# SERPINA1, Serpin family A member 1, Canis lupus [F1PCE5]

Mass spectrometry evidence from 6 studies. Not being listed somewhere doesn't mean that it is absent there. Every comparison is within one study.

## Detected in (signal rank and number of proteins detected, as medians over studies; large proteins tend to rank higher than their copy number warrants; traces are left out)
cerebrospinal fluid | no. 20 of 1000 (1 study)
blood plasma | no. 18 of 220 (1 study)
mammary gland stroma | no. 54 of 160 (1 study)
mammary tumor | no. 1400 of 2000 (1 study)

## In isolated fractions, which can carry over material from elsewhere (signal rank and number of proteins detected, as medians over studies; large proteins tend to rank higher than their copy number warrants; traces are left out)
cerebrospinal fluid, extracellular vesicles | no. 34 of 1300 (1 study)
cerebrospinal fluid, depleted of abundant proteins | no. 49 of 1100 (1 study)
cerebrospinal fluid, SEC fraction 5 | no. 55 of 1200 (1 study)
cerebrospinal fluid, SEC fraction 4 | no. 97 of 1100 (1 study)
blood serum, depleted of abundant proteins | no. 65 of 370 (1 study)
distal colon, mucus | no. 270 of 3600 (1 study)
proximal colon, mucus | no. 290 of 3200 (1 study)
cecum, mucus | no. 300 of 2700 (1 study)
ileum, mucus | no. 410 of 3100 (1 study)
duodenum, mucus | no. 460 of 3300 (1 study)
jejunum, mucus | no. 710 of 3500 (1 study)

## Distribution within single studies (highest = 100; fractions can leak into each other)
fractions of cerebrospinal fluid: whole 100, depleted of abundant proteins 30, extracellular vesicles 29, SEC fraction 5 18, down to SEC fraction 4 13

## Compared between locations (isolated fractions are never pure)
pooled cerebrospinal fluid from dogs; SEC fraction 3 (EV-enriched) vs intact CSF: 3.2x lower (n=3)